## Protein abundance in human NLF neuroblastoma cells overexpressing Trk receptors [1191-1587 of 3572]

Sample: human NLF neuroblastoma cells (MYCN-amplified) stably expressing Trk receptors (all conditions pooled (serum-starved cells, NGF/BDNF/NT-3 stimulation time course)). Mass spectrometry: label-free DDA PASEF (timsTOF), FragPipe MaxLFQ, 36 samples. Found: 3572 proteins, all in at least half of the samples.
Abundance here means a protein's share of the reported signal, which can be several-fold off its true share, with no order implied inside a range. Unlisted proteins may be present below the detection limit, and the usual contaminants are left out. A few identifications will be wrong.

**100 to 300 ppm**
ABCF2, ATP-binding cassette sub-family F member 2 [Q9UG63]
ABLIM1, Actin-binding LIM protein 1 [O14639]
ACAD9, Complex I assembly factor ACAD9, mitochondrial [Q9H845]
ACADM, Medium-chain specific acyl-CoA dehydrogenase, mitochondrial [P11310]
ACAT1, Acetyl-CoA acetyltransferase, mitochondrial [P24752]
ACTL6A, Actin-like protein 6A [O96019]
AIFM1, Apoptosis-inducing factor 1, mitochondrial [O95831]
AK1, Adenylate kinase isoenzyme 1 [P00568]
AKAP8L, A-kinase anchor protein 8-like [Q9ULX6]
AKR1C2, Aldo-keto reductase family 1 member C2 [P52895]
AKT1S1, Proline-rich AKT1 substrate 1 [Q96B36]
AMPD2, AMP deaminase 2 [Q01433]
ANXA7, Annexin A7 [P20073]
AP2B1, AP-2 complex subunit beta [P63010]
AQR, RNA helicase aquarius [O60306]
ARF6, ADP-ribosylation factor 6 [P62330]
ARHGEF7, Rho guanine nucleotide exchange factor 7 [Q14155]
ARL8B, ADP-ribosylation factor-like protein 8B [Q9NVJ2]
ARMC6, Armadillo repeat-containing protein 6 [Q6NXE6]
ASMTL, Probable bifunctional dTTP/UTP pyrophosphatase/methyltransferase protein [O95671]
ATG4B, Cysteine protease ATG4B [Q9Y4P1]
ATP5F1C, ATP synthase F(1) complex subunit gamma, mitochondrial [P36542]
ATP5MG, ATP synthase F(0) complex subunit g, mitochondrial [O75964]
ATP5MK, ATP synthase F(0) complex subunit k, mitochondrial [Q96IX5]
ATP5PD, ATP synthase peripheral stalk subunit d, mitochondrial [O75947]
ATP5PF, ATP synthase peripheral stalk subunit F6, mitochondrial [P18859]
ATP6V1G1, V-type proton ATPase subunit G 1 [O75348]
ATP6V1G2, V-type proton ATPase subunit G 2 [O95670]
BAG6, Large proline-rich protein BAG6 [P46379]
BAZ1B, Tyrosine-protein kinase BAZ1B [Q9UIG0]
BCAT1, Branched-chain-amino-acid aminotransferase, cytosolic [P54687]
BCKDHA, 2-oxoisovalerate dehydrogenase subunit alpha, mitochondrial [P12694]
BLMH, Bleomycin hydrolase [Q13867]
BOP1, Ribosome biogenesis protein BOP1 [Q14137]
BRAT1, Integrator complex assembly factor BRAT1 [Q6PJG6]
BUD23, 18S rRNA (guanine-N(7))-methyltransferase [O43709]
BZW1, eIF5-mimic protein 2 [Q7L1Q6]
BZW2, eIF5-mimic protein 1 [Q9Y6E2]
C5orf22, UPF0489 protein C5orf22 [Q49AR2]
CAND2, Cullin-associated NEDD8-dissociated protein 2 [O75155]
CARM1, Histone-arginine methyltransferase CARM1 [Q86X55]
CARS1, Cysteine--tRNA ligase, cytoplasmic [P49589]
CAST, Calpastatin [P20810]
CCDC47, PAT complex subunit CCDC47 [Q96A33]
CCNT1, Cyclin-T1 [O60563]
CDK2, Cyclin-dependent kinase 2 [P24941]
CHD1, Chromodomain-helicase-DNA-binding protein 1 [O14646]
CHEK1, Serine/threonine-protein kinase Chk1 [O14757]
CHMP4B, Charged multivesicular body protein 4b [Q9H444]
CHTOP, Chromatin target of PRMT1 protein [Q9Y3Y2]
CIRBP, Cold-inducible RNA-binding protein [Q14011]
CKAP4, Cytoskeleton-associated protein 4 [Q07065]
CKAP5, Cytoskeleton-associated protein 5 [Q14008]
CLPX, ATP-dependent clpX-like chaperone, mitochondrial [O76031]
CMBL, Carboxymethylenebutenolidase homolog [Q96DG6]
CNDP2, Cytosolic non-specific dipeptidase [Q96KP4]
COL9A1, Collagen alpha-1(IX) chain [P20849]
COPS2, COP9 signalosome complex subunit 2 [P61201]
COPS3, COP9 signalosome complex subunit 3 [Q9UNS2]
COPZ1, Coatomer subunit zeta-1 [P61923]
CORO1B, Coronin-1B [Q9BR76]
CORO1C, Coronin-1C [Q9ULV4]
CPNE3, Copine-3 [O75131]
CPOX, Oxygen-dependent coproporphyrinogen-III oxidase, mitochondrial [P36551]
CPSF3, Cleavage and polyadenylation specificity factor subunit 3 [Q9UKF6]
CRKL, Crk-like protein [P46109]
CRYZ, Quinone oxidoreductase [Q08257]
CSNK2A2, Casein kinase II subunit alpha' [P19784]
CSTF3, Cleavage stimulation factor subunit 3 [Q12996]
CTNNB1, Catenin beta-1 [P35222]
CTPS1, CTP synthase 1 [P17812]
CUL3, Cullin-3 [Q13618]
CWC15, Spliceosome-associated protein CWC15 homolog [Q9P013]
CYB5B, Cytochrome b5 type B [O43169]
CYB5R3, NADH-cytochrome b5 reductase 3 [P00387]
CZIB, CXXC motif containing zinc binding protein [Q9NWV4]
DAP3, Small ribosomal subunit protein mS29 [P51398]
DAXX, Death domain-associated protein 6 [Q9UER7]
DCAKD, Dephospho-CoA kinase domain-containing protein [Q8WVC6]
DCP1A, mRNA-decapping enzyme 1A [Q9NPI6]
DCTN1, Dynactin subunit 1 [Q14203]
DDAH2, Putative hydrolase DDAH2 [O95865]
DDX19A, ATP-dependent RNA helicase DDX19A [Q9NUU7]
DDX19B, ATP-dependent RNA helicase DDX19B [Q9UMR2]
DDX39A, ATP-dependent RNA helicase DDX39A [O00148]
DDX46, Probable ATP-dependent RNA helicase DDX46 [Q7L014]
DDX56, Probable ATP-dependent RNA helicase DDX56 [Q9NY93]
DEK, Protein DEK [P35659]
DHX38, Pre-mRNA-splicing factor ATP-dependent RNA helicase PRP16 [Q92620]
DIABLO, Diablo IAP-binding mitochondrial protein [Q9NR28]
DIS3, Exosome complex exonuclease RRP44 [Q9Y2L1]
DNAJB11, DnaJ homolog subfamily B member 11 [Q9UBS4]
DNM2, Dynamin-2 [P50570]
DNMT1, DNA (cytosine-5)-methyltransferase 1 [P26358]
DOCK7, Dedicator of cytokinesis protein 7 [Q96N67]
DPM3, Dolichol-phosphate mannosyltransferase subunit 3 [Q9P2X0]
DPP3, Dipeptidyl peptidase 3 [Q9NY33]
DPP9, Dipeptidyl peptidase 9 [Q86TI2]
DTYMK, Thymidylate kinase [P23919]
DYNC1LI1, Cytoplasmic dynein 1 light intermediate chain 1 [Q9Y6G9]
EHMT1, Histone-lysine N-methyltransferase EHMT1 [Q9H9B1]
EIF2S2, Eukaryotic translation initiation factor 2 subunit 2 [P20042]
EIF3L, Eukaryotic translation initiation factor 3 subunit L [Q9Y262]
EIF5B, Eukaryotic translation initiation factor 5B [O60841]
ELOB, Elongin-B [Q15370]
EMG1, Ribosomal RNA small subunit methyltransferase NEP1 [Q92979]
ENO2, Gamma-enolase [P09104]
ENSA, Alpha-endosulfine [O43768]
EPB41, Protein 4.1 [P11171]
EPN1, Epsin-1 [Q9Y6I3]
ESD, S-formylglutathione hydrolase [P10768]
ESYT1, Extended synaptotagmin-1 [Q9BSJ8]
EXOSC5, Exosome complex component RRP46 [Q9NQT4]
FAM107B, Protein FAM107B [Q9H098]
FAM120A, Constitutive coactivator of PPAR-gamma-like protein 1 [Q9NZB2]
FKBP7, Peptidyl-prolyl cis-trans isomerase FKBP7 [Q9Y680]
FXR1, RNA-binding protein FXR1 [P51114]
GEMIN5, Gem-associated protein 5 [Q8TEQ6]
GET4, Golgi to ER traffic protein 4 homolog [Q7L5D6]
GLMN, Glomulin [Q92990]
GNAI3, Guanine nucleotide-binding protein G(i) subunit alpha-3 [P08754]
GNL2, Nucleolar GTP-binding protein 2 [Q13823]
GNPNAT1, Glucosamine 6-phosphate N-acetyltransferase [Q96EK6]
GOLGB1, Golgin subfamily B member 1 [Q14789]
GOT1, Aspartate aminotransferase, cytoplasmic [P17174]
GPS1, COP9 signalosome complex subunit 1 [Q13098]
GSR, Glutathione reductase, mitochondrial [P00390]
GSTK1, Glutathione S-transferase kappa 1 [Q9Y2Q3]
HACD3, Very-long-chain (3R)-3-hydroxyacyl-CoA dehydratase 3 [Q9P035]
HADH, Hydroxyacyl-coenzyme A dehydrogenase, mitochondrial [Q16836]
HAGH, Hydroxyacylglutathione hydrolase, mitochondrial [Q16775]
HIBADH, 3-hydroxyisobutyrate dehydrogenase, mitochondrial [P31937]
HIBCH, 3-hydroxyisobutyryl-CoA hydrolase, mitochondrial [Q6NVY1]
HK1, Hexokinase-1 [P19367]
HK2, Hexokinase-2 [P52789]
HMGN3, High mobility group nucleosome-binding domain-containing protein 3 [Q15651]
HNRNPLL, Heterogeneous nuclear ribonucleoprotein L-like [Q8WVV9]
HP1BP3, Heterochromatin protein 1-binding protein 3 [Q5SSJ5]
HSD17B12, Very-long-chain 3-oxoacyl-CoA reductase [Q53GQ0]
HUWE1, E3 ubiquitin-protein ligase HUWE1 [Q7Z6Z7]
IK, Protein Red [Q13123]
INF2, Inverted formin-2 [Q27J81]
IST1, IST1 homolog [P53990]
ITGB5, Integrin beta-5 [P18084]
ITPA, Inosine triphosphate pyrophosphatase [Q9BY32]
JAGN1, Protein jagunal homolog 1 [Q8N5M9]
KCTD12, BTB/POZ domain-containing protein KCTD12 [Q96CX2]
KIF21A, Kinesin-like protein KIF21A [Q7Z4S6]
KIFC1, Kinesin-like protein KIFC1 [Q9BW19]
KPNA3, Importin subunit alpha-4 [O00505]
LAMB1, Laminin subunit beta-1 [P07942]
LANCL1, Glutathione S-transferase LANCL1 [O43813]
LARP1, La-related protein 1 [Q6PKG0]
LIX1L, LIX1-like protein [Q8IVB5]
LSG1, Large subunit GTPase 1 homolog [Q9H089]
LSM14A, Protein LSM14 homolog A [Q8ND56]
LSM2, U6 snRNA-associated Sm-like protein LSm2 [Q9Y333]
MAD1L1, Mitotic spindle assembly checkpoint protein MAD1 [Q9Y6D9]
MAGEA10, Melanoma-associated antigen 10 [P43363]
MAGEA4, Melanoma-associated antigen 4 [P43358]
MAGEB2, Melanoma-associated antigen B2 [O15479]
MAOB, Amine oxidase [flavin-containing] B [P27338]
MAP2K2, Dual specificity mitogen-activated protein kinase kinase 2 [P36507]
MAP2K6, Dual specificity mitogen-activated protein kinase kinase 6 [P52564]
MAPK14, Mitogen-activated protein kinase 14 [Q16539]
MCTS1, Malignant T-cell-amplified sequence 1 [Q9ULC4]
MDC1, Mediator of DNA damage checkpoint protein 1 [Q14676]
ME2, NAD-dependent malic enzyme, mitochondrial [P23368]
METAP1, Methionine aminopeptidase 1 [P53582]
METAP2, Methionine aminopeptidase 2 [P50579]
MIA3, Transport and Golgi organization protein 1 homolog [Q5JRA6]
MOB1B, MOB kinase activator 1B [Q7L9L4]
MOG, Myelin-oligodendrocyte glycoprotein [Q16653]
MPHOSPH10, U3 small nucleolar ribonucleoprotein protein MPP10 [O00566]
MRPL11, Large ribosomal subunit protein uL11m [Q9Y3B7]
MRPL15, Large ribosomal subunit protein uL15m [Q9P015]
MRPL37, Large ribosomal subunit protein mL37 [Q9BZE1]
MRPL40, Large ribosomal subunit protein mL40 [Q9NQ50]
MRPL44, Large ribosomal subunit protein mL44 [Q9H9J2]
MRPS23, Small ribosomal subunit protein mS23 [Q9Y3D9]
MRPS31, Small ribosomal subunit protein mS31 [Q92665]
MRPS34, Small ribosomal subunit protein mS34 [P82930]
MRPS35, Small ribosomal subunit protein mS35 [P82673]
MSH2, DNA mismatch repair protein Msh2 [P43246]
MSI2, RNA-binding protein Musashi homolog 2 [Q96DH6]
MT2A, Metallothionein-2 [P02795]
MTCL1, Microtubule cross-linking factor 1 [Q9Y4B5]
MTREX, Exosome RNA helicase MTR4 [P42285]
MYO1B, Unconventional myosin-Ib [O43795]
NAB2, NGFI-A-binding protein 2 [Q15742]
NAE1, NEDD8-activating enzyme E1 regulatory subunit [Q13564]
NANS, N-acetylneuraminate-9-phosphate synthase [Q9NR45]
NAPA, Alpha-soluble NSF attachment protein [P54920]
NCBP2, Nuclear cap-binding protein subunit 2 [P52298]
NCOA5, Nuclear receptor coactivator 5 [Q9HCD5]
NDRG3, Protein NDRG3 [Q9UGV2]
NDUFA8, NADH dehydrogenase [ubiquinone] 1 alpha subcomplex subunit 8 [P51970]
NDUFB10, NADH dehydrogenase [ubiquinone] 1 beta subcomplex subunit 10 [O96000]
NDUFB4, NADH dehydrogenase [ubiquinone] 1 beta subcomplex subunit 4 [O95168]
NDUFS3, NADH dehydrogenase [ubiquinone] iron-sulfur protein 3, mitochondrial [O75489]
NENF, Neudesin [Q9UMX5]
NHERF2, Na(+)/H(+) exchange regulatory cofactor NHE-RF2 [Q15599]
NHP2, H/ACA ribonucleoprotein complex subunit 2 [Q9NX24]
NIPBL, Nipped-B-like protein [Q6KC79]
NLN, Neurolysin, mitochondrial [Q9BYT8]
NME4, Nucleoside diphosphate kinase, mitochondrial [O00746]
NMT1, Glycylpeptide N-tetradecanoyltransferase 1 [P30419]
NOC2L, Nucleolar complex protein 2 homolog [Q9Y3T9]
NOC3L, Nucleolar complex protein 3 homolog [Q8WTT2]
NOL6, Nucleolar protein 6 [Q9H6R4]
NOP53, Ribosome biogenesis protein NOP53 [Q9NZM5]
NSD2, Histone-lysine N-methyltransferase NSD2 [O96028]
NUCB1, Nucleobindin-1 [Q02818]
NUDCD1, NudC domain-containing protein 1 [Q96RS6]
NUP107, Nuclear pore complex protein Nup107 [P57740]
NUP37, Nucleoporin Nup37 [Q8NFH4]
NUP50, Nuclear pore complex protein Nup50 [Q9UKX7]
NUP62, Nuclear pore glycoprotein p62 [P37198]
NUP88, Nuclear pore complex protein Nup88 [Q99567]
NUP98, Nuclear pore complex protein Nup98-Nup96 [P52948]
OGFR, Opioid growth factor receptor [Q9NZT2]
OXCT1, Succinyl-CoA:3-ketoacid coenzyme A transferase 1, mitochondrial [P55809]
OXSR1, Serine/threonine-protein kinase OSR1 [O95747]
P4HA1, Prolyl 4-hydroxylase subunit alpha-1 [P13674]
PALS2, Protein PALS2 [Q9NZW5]
PAM, Peptidyl-glycine alpha-amidating monooxygenase [P19021]
PBRM1, Protein polybromo-1 [Q86U86]
PCID2, PCI domain-containing protein 2 [Q5JVF3]
PDCD11, Protein RRP5 homolog [Q14690]
PDLIM5, PDZ and LIM domain protein 5 [Q96HC4]
PDLIM7, PDZ and LIM domain protein 7 [Q9NR12]
PDS5A, Sister chromatid cohesion protein PDS5 homolog A [Q29RF7]
PDS5B, Sister chromatid cohesion protein PDS5 homolog B [Q9NTI5]
PELP1, Proline-, glutamic acid- and leucine-rich protein 1 [Q8IZL8]
PFDN4, Prefoldin subunit 4 [Q9NQP4]
PFKL, ATP-dependent 6-phosphofructokinase, liver type [P17858]
PFN2, Profilin-2 [P35080]
PGAM5, Serine/threonine-protein phosphatase PGAM5, mitochondrial [Q96HS1]
PHF6, PHD finger protein 6 [Q8IWS0]
PHYHIPL, Phytanoyl-CoA hydroxylase-interacting protein-like [Q96FC7]
PIP4K2C, Phosphatidylinositol 5-phosphate 4-kinase type-2 gamma [Q8TBX8]
PLOD3, Multifunctional procollagen lysine hydroxylase and glycosyltransferase LH3 [O60568]
PLRG1, Pleiotropic regulator 1 [O43660]
PMM2, Phosphomannomutase 2 [O15305]
PMPCA, Mitochondrial-processing peptidase subunit alpha [Q10713]
PMPCB, Mitochondrial-processing peptidase subunit beta [O75439]
PNP, Purine nucleoside phosphorylase [P00491]
POLR1D, DNA-directed RNA polymerases I and III subunit RPAC2 [P0DPB6]
POLR1E, DNA-directed RNA polymerase I subunit RPA49 [Q9GZS1]
POLR2B, DNA-directed RNA polymerase II subunit RPB2 [P30876]
POLR2H, DNA-directed RNA polymerases I, II, and III subunit RPABC3 [P52434]
POLR2K, DNA-directed RNA polymerases I, II, and III subunit RPABC4 [P53803]
POP1, Ribonucleases P/MRP protein subunit POP1 [Q99575]
PPFIBP1, Liprin-beta-1 [Q86W92]
PPIL4, Peptidyl-prolyl cis-trans isomerase-like 4 [Q8WUA2]
PPIP5K2, Inositol hexakisphosphate and diphosphoinositol-pentakisphosphate kinase 2 [O43314]
PPP1R10, Serine/threonine-protein phosphatase 1 regulatory subunit 10 [Q96QC0]
PPP1R12A, Protein phosphatase 1 regulatory subunit 12A [O14974]
PPP1R8, Nuclear inhibitor of protein phosphatase 1 [Q12972]
PPP2R5D, Serine/threonine-protein phosphatase 2A 56 kDa regulatory subunit delta isoform [Q14738]
PPP3R1, Calcineurin subunit B type 1 [P63098]
PPP4C, Serine/threonine-protein phosphatase 4 catalytic subunit [P60510]
PPP4R1, Serine/threonine-protein phosphatase 4 regulatory subunit 1 [Q8TF05]
PREP, Prolyl endopeptidase [P48147]
PRKACA, cAMP-dependent protein kinase catalytic subunit alpha [P17612]
PRKAR2A, cAMP-dependent protein kinase type II-alpha regulatory subunit [P13861]
PRPF3, U4/U6 small nuclear ribonucleoprotein Prp3 [O43395]
PSIP1, PC4 and SFRS1-interacting protein [O75475]
PSMA4, Proteasome subunit alpha type-4 [P25789]
PSMG2, Proteasome assembly chaperone 2 [Q969U7]
PUM1, Pumilio homolog 1 [Q14671]
PUM3, Pumilio homolog 3 [Q15397]
PURB, Transcriptional regulator protein Pur-beta [Q96QR8]
PYCR2, Pyrroline-5-carboxylate reductase 2 [Q96C36]
QKI, KH domain-containing RNA-binding protein QKI [Q96PU8]
QRICH1, Transcriptional regulator QRICH1 [Q2TAL8]
RAB14, Ras-related protein Rab-14 [P61106]
RAB18, Ras-related protein Rab-18 [Q9NP72]
RAB2A, Ras-related protein Rab-2A [P61019]
RAD50, DNA repair protein RAD50 [Q92878]
RAE1, mRNA export factor RAE1 [P78406]
RALA, Ras-related protein Ral-A [P11233]
RANBP3, Ran-binding protein 3 [Q9H6Z4]
RBM22, Pre-mRNA-splicing factor RBM22 [Q9NW64]
RCN2, Reticulocalbin-2 [Q14257]
RECQL, ATP-dependent DNA helicase Q1 [P46063]
REXO2, Oligoribonuclease, mitochondrial [Q9Y3B8]
RNF113A, E3 ubiquitin-protein ligase RNF113A [O15541]
RNF20, E3 ubiquitin-protein ligase BRE1A [Q5VTR2]
RNF40, E3 ubiquitin-protein ligase BRE1B [O75150]
RNF7, RING-box protein 2 [Q9UBF6]
RNH1, Ribonuclease inhibitor [P13489]
RPA3, Replication protein A 14 kDa subunit [P35244]
RPIA, Ribose-5-phosphate isomerase [P49247]
RPL13A, Large ribosomal subunit protein uL13 [P40429]
RPL14, Large ribosomal subunit protein eL14 [P50914]
RPL37, Large ribosomal subunit protein eL37 [P61927]
RRM2B, Ribonucleoside-diphosphate reductase subunit M2 B [Q7LG56]
RRP1B, Ribosomal RNA processing protein 1 homolog B [Q14684]
RRP9, U3 small nucleolar RNA-interacting protein 2 [O43818]
RRS1, Ribosome biogenesis regulatory protein homolog [Q15050]
RTF1, RNA polymerase-associated protein RTF1 homolog [Q92541]
SACM1L, Phosphatidylinositol-3-phosphatase SAC1 [Q9NTJ5]
SARS1, Serine--tRNA ligase, cytoplasmic [P49591]
SBDS, Ribosome maturation protein SBDS [Q9Y3A5]
SCML2, Sex comb on midleg-like protein 2 [Q9UQR0]
SDHA, Succinate dehydrogenase [ubiquinone] flavoprotein subunit, mitochondrial [P31040]
SEC13, Protein SEC13 homolog [P55735]
SEC23IP, SEC23-interacting protein [Q9Y6Y8]
SEH1L, Nucleoporin SEH1 [Q96EE3]
SFXN1, Sideroflexin-1 [Q9H9B4]
SH3GLB1, Endophilin-B1 [Q9Y371]
SLC25A1, Tricarboxylate transport protein, mitochondrial [P53007]
SLC25A13, Electrogenic aspartate/glutamate antiporter SLC25A13, mitochondrial [Q9UJS0]
SLC35E1, Solute carrier family 35 member E1 [Q96K37]
SLC39A7, Zinc transporter SLC39A7 [Q92504]
SMC6, Structural maintenance of chromosomes protein 6 [Q96SB8]
SMG8, Nonsense-mediated mRNA decay factor SMG8 [Q8ND04]
SNAP23, Synaptosomal-associated protein 23 [O00161]
SNRPB2, U2 small nuclear ribonucleoprotein B'' [P08579]
SNX12, Sorting nexin-12 [Q9UMY4]
SNX2, Sorting nexin-2 [O60749]
SON, Protein SON [P18583]
SPOUT1, 28S rRNA (uridine-N(3))-methyltransferase [Q5T280]
SPTBN2, Spectrin beta chain, non-erythrocytic 2 [O15020]
SRP54, Signal recognition particle subunit SRP54 [P61011]
SRP72, Signal recognition particle subunit SRP72 [O76094]
SRPRB, Signal recognition particle receptor subunit beta [Q9Y5M8]
SRRM1, Serine/arginine repetitive matrix protein 1 [Q8IYB3]
SRSF4, Serine/arginine-rich splicing factor 4 [Q08170]
STAT1, Signal transducer and activator of transcription 1-alpha/beta [P42224]
STT3B, Dolichyl-diphosphooligosaccharide--protein glycosyltransferase subunit STT3B [Q8TCJ2]
SUB1, Activated RNA polymerase II transcriptional coactivator p15 [P53999]
SUGT1, Protein SGT1 homolog [Q9Y2Z0]
SYNM, Synemin [O15061]
SYNPO2, Synaptopodin-2 [Q9UMS6]
TAF10, Transcription initiation factor TFIID subunit 10 [Q12962]
TATDN1, Deoxyribonuclease TATDN1 [Q6P1N9]
TBCB, Tubulin-folding cofactor B [Q99426]
TBL1XR1, F-box-like/WD repeat-containing protein TBL1XR1 [Q9BZK7]
TBL3, Transducin beta-like protein 3 [Q12788]
TECR, Very-long-chain enoyl-CoA reductase [Q9NZ01]
THOC2, THO complex subunit 2 [Q8NI27]
TIA1, Cytotoxic granule associated RNA binding protein TIA1 [P31483]
TIAL1, Nucleolysin TIAR [Q01085]
TICAM2, TIR domain-containing adapter molecule 2 [Q86XR7]
TIMM10, Mitochondrial import inner membrane translocase subunit Tim10 [P62072]
TIMM44, Mitochondrial import inner membrane translocase subunit TIM44 [O43615]
TIMM50, Mitochondrial import inner membrane translocase subunit TIM50 [Q3ZCQ8]
TIMM8A, Mitochondrial import inner membrane translocase subunit Tim8 A [O60220]
TIMM9, Mitochondrial import inner membrane translocase subunit Tim9 [Q9Y5J7]
TIPRL, TIP41-like protein [O75663]
TJP2, Tight junction protein 2 [Q9UDY2]
TMED10, Transmembrane emp24 domain-containing protein 10 [P49755]
TMEM205, Transmembrane protein 205 [Q6UW68]
TMPO, Lamina-associated polypeptide 2, isoform alpha [P42166]
TNFAIP2, Tumor necrosis factor alpha-induced protein 2 [Q03169]
TOMM34, Mitochondrial import receptor subunit TOM34 [Q15785]
TPD52L2, Tumor protein D54 [O43399]
TPP2, Tripeptidyl-peptidase 2 [P29144]
TSFM, Elongation factor Ts, mitochondrial [P43897]
TUBB4A, Tubulin beta-4A chain [P04350]
TWF1, Twinfilin-1 [Q12792]
TXN2, Thioredoxin, mitochondrial [Q99757]
UBA6, Ubiquitin-like modifier-activating enzyme 6 [A0AVT1]
UBE2A, Ubiquitin-conjugating enzyme E2 A [P49459]
UBE2K, Ubiquitin-conjugating enzyme E2 K [P61086]
UBE2L3, Ubiquitin-conjugating enzyme E2 L3 [P68036]
UBE3A, Ubiquitin-protein ligase E3A [Q05086]
UBL4A, Ubiquitin-like protein 4A [P11441]
UBP1, Upstream-binding protein 1 [Q9NZI7]
UBR4, E3 ubiquitin-protein ligase UBR4 [Q5T4S7]
UBTF, Nucleolar transcription factor 1 [P17480]
UPF1, Regulator of nonsense transcripts 1 [Q92900]
UQCRQ, Cytochrome b-c1 complex subunit 8 [O14949]
USP11, Ubiquitin carboxyl-terminal hydrolase 11 [P51784]
UTP14A, U3 small nucleolar RNA-associated protein 14 homolog A [Q9BVJ6]
VPS25, Vacuolar protein-sorting-associated protein 25 [Q9BRG1]
VPS26A, Vacuolar protein sorting-associated protein 26A [O75436]
VPS33B, Vacuolar protein sorting-associated protein 33B [Q9H267]
VRK1, Serine/threonine-protein kinase VRK1 [Q99986]
VTA1, Vacuolar protein sorting-associated protein VTA1 homolog [Q9NP79]
WDR12, Ribosome biogenesis protein WDR12 [Q9GZL7]
WDR18, WD repeat-containing protein 18 [Q9BV38]
WDR36, WD repeat-containing protein 36 [Q8NI36]
WDR43, WD repeat-containing protein 43 [Q15061]
WDR5, WD repeat-containing protein 5 [P61964]
XPO5, Exportin-5 [Q9HAV4]
XPO7, Exportin-7 [Q9UIA9]
YKT6, Synaptobrevin homolog YKT6 [O15498]
YTHDF1, YTH domain-containing family protein 1 [Q9BYJ9]
YY1, Transcriptional repressor protein YY1 [P25490]
ZC3H15, Zinc finger CCCH domain-containing protein 15 [Q8WU90]
ZC3H18, Zinc finger CCCH domain-containing protein 18 [Q86VM9]
ZCCHC3, Zinc finger CCHC domain-containing protein 3 [Q9NUD5]
ZNF22, Zinc finger protein 22 [P17026]
ZRANB2, Zinc finger Ran-binding domain-containing protein 2 [O95218]